## Serine/threonine-protein phosphatase PP-Z1 (PPZ1) in Saccharomyces cerevisiae

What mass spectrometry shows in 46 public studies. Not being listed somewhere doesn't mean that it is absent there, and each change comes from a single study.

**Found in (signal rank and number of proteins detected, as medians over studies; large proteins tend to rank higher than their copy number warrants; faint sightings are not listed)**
• cultured cells: rank 1500 of 3800 (36 studies, middle half 1200 to 2000)
• colonies: rank 1400 of 2500 (1 study)
• meiotic cells: rank 1700 of 2600 (1 study)

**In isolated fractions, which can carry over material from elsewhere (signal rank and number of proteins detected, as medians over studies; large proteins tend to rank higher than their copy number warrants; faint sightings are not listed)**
• cultured cells, 1,000 g pellet: rank 980 of 3900 (1 study)
• cultured cells, chromatin: rank 1100 of 4300 (2 studies, 900 to 1300)
• cultured cells, 6,000 g pellet: rank 1100 of 4000 (1 study)
• cultured cells, 3,000 g pellet: rank 1100 of 3900 (1 study)

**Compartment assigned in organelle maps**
• plasma membrane: yeast cells

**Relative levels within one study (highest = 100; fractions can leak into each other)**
• fractions of cultured cells: 1,000 g pellet 100, 3,000 g pellet 85, 6,000 g pellet 72, 12,000 g pellet 57, down to 24,000 g pellet 40

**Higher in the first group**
• wild-type Saccharomyces cerevisiae cells grown in SCD medium | tunicamycin (4 h) vs untreated | 1.7x (n=4)
• glucose-limited chemostat cultures of Saccharomyces cerevisiae CEN.PK113-7D | two-compartment scale-down system with glucose gradients vs single well-mixed chemostat | 1.7x (n=18)
• whole-cell homogenate of Saccharomyces cerevisiae (strain SSY122) cells grown in SCD medium | 2 ug/ml tunicamycin (3 h) vs untreated | 1.6x (n=3)
• mitochondria isolated from Saccharomyces cerevisiae YPH499 cells | 37 °C vs 23 °C in wild type | 1.8x (n=4)

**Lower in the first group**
• Saccharomyces cerevisiae chemostat cultures at dilution rate 0.2 per hour | nitrogen limitation (C/N 30) vs carbon limitation | 1.5x (n=2)
• Saccharomyces cerevisiae chemostat cultures at dilution rate 0.2 per hour | nitrogen limitation (C/N 50) vs carbon limitation | 1.7x (n=2)
• Saccharomyces cerevisiae chemostat cultures at dilution rate 0.2 per hour | nitrogen limitation (C/N 115) vs carbon limitation | 1.7x (n=2)

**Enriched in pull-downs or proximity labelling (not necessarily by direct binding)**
• anti-GFP pull-downs from Saccharomyces cerevisiae cells grown in galactose medium | Hsp78-GFP pull-down vs control pull-down | quantified only in WT Hsp78-GFP (n=4)
• pull-downs from Saccharomyces cerevisiae cell lysates | microcystin-LR beads (rapamycin-treated cells) vs empty beads | 13x (n=3)
• pull-downs from Saccharomyces cerevisiae cell lysates | microcystin-LR beads (exponentially growing cells) vs empty beads | 15x (n=3)

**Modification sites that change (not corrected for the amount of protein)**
• S150 phosphorylation (P26570): Saccharomyces cerevisiae wild-type cells grown in synthetic dextrose complete medium | nitrogen starvation vs exponential growth, wild type | 1.7x lower (n=6)
• S194 phosphorylation (P26570): Saccharomyces cerevisiae cells grown in synthetic dextrose complete medium | rapamycin for 1 h vs untreated, in npr1 deletion cells | 2.1x higher (n=3)
• S194 phosphorylation (P26570): Saccharomyces cerevisiae wild-type cells grown in synthetic dextrose complete medium | nitrogen starvation vs exponential growth, wild type | 3x higher (n=6)
• S194 phosphorylation (P26570): Saccharomyces cerevisiae BY4741 cells | starvation vs exponential growth | 5.8x higher (n=2)
• S197 phosphorylation (P26570): Saccharomyces cerevisiae wild-type cells grown in synthetic dextrose complete medium | nitrogen starvation vs exponential growth, wild type | 1.7x higher (n=6)
• S198 phosphorylation (P26570): Saccharomyces cerevisiae wild-type cells grown in synthetic dextrose complete medium | nitrogen starvation vs exponential growth, wild type | 2.4x higher (n=6)
• S198 phosphorylation (P26570): Saccharomyces cerevisiae BY4741 cells | starvation vs exponential growth | 2.6x higher (n=2)
• S203 phosphorylation (P26570): Saccharomyces cerevisiae wild-type cells grown in synthetic dextrose complete medium | nitrogen starvation vs exponential growth, wild type | 4.4x higher (n=6)
• S239 phosphorylation (P26570): Saccharomyces cerevisiae wild-type cells grown in synthetic dextrose complete medium | nitrogen starvation vs exponential growth, wild type | 2.1x higher (n=6)
• S246 phosphorylation (P26570): Saccharomyces cerevisiae wild-type cells grown in synthetic dextrose complete medium | nitrogen starvation vs exponential growth, wild type | 3.2x higher (n=6)
• S250 phosphorylation (P26570): Saccharomyces cerevisiae wild-type cells grown in synthetic dextrose complete medium | nitrogen starvation vs exponential growth, wild type | 2.1x higher (n=6)
• S265 phosphorylation (P26570): Saccharomyces cerevisiae cells grown in synthetic dextrose complete medium | rapamycin for 1 h vs untreated, in npr1 deletion cells | 1.8x higher (n=3)
• S265 phosphorylation (P26570): Saccharomyces cerevisiae wild-type cells grown in synthetic dextrose complete medium | nitrogen starvation vs exponential growth, wild type | 2x higher (n=6)
• S27 phosphorylation (P26570): Saccharomyces cerevisiae wild-type cells grown in synthetic dextrose complete medium | nitrogen starvation vs exponential growth, wild type | 2.6x higher (n=6)
• S283 and/or S286 phosphorylation (P26570): Saccharomyces cerevisiae cells grown in SD medium | 8 days of starvation vs exponential growth, both untreated | quantified only in day 8 untreated (n=3)
• S314 phosphorylation (P26570): Saccharomyces cerevisiae BY4741 cells | starvation vs exponential growth | quantified only in Exponential (n=2)
• S32 phosphorylation (P26570): Saccharomyces cerevisiae wild-type cells grown in synthetic dextrose complete medium | nitrogen starvation vs exponential growth, wild type | 1.9x lower (n=6)
• S34 phosphorylation (P26570): Saccharomyces cerevisiae wild-type cells grown in synthetic dextrose complete medium | nitrogen starvation vs exponential growth, wild type | 1.6x lower (n=6)
• S37 phosphorylation (P26570): Saccharomyces cerevisiae wild-type cells grown in synthetic dextrose complete medium | nitrogen starvation vs exponential growth, wild type | 2x lower (n=6)
• S49 phosphorylation (P26570): Saccharomyces cerevisiae wild-type cells grown in synthetic dextrose complete medium | nitrogen starvation vs exponential growth, wild type | 1.7x lower (n=6)
• S49 phosphorylation (P26570): Saccharomyces cerevisiae BY4741 cells | starvation vs exponential growth | 2.6x lower (n=2)
• S99 phosphorylation (P26570): Saccharomyces cerevisiae BY4741 cells | starvation vs exponential growth | 12x higher (n=2)
• T171 phosphorylation (P26570): Saccharomyces cerevisiae BY4741 cells | starvation vs exponential growth | 2.2x lower (n=2)
• T235 phosphorylation (P26570): Saccharomyces cerevisiae cells grown in synthetic dextrose complete medium | rapamycin for 1 h vs untreated, in npr1 deletion cells | 3x higher (n=3)
• T235 phosphorylation (P26570): Saccharomyces cerevisiae wild-type cells grown in synthetic dextrose complete medium | nitrogen starvation vs exponential growth, wild type | 1.9x higher (n=6)
• T261 phosphorylation (P26570): Saccharomyces cerevisiae cells grown in synthetic dextrose complete medium | rapamycin for 1 h vs untreated, in npr1 deletion cells | 2.1x higher (n=3)
• T67 phosphorylation (P26570): Saccharomyces cerevisiae BY4741 cells | starvation vs exponential growth | quantified only in Exponential (n=2)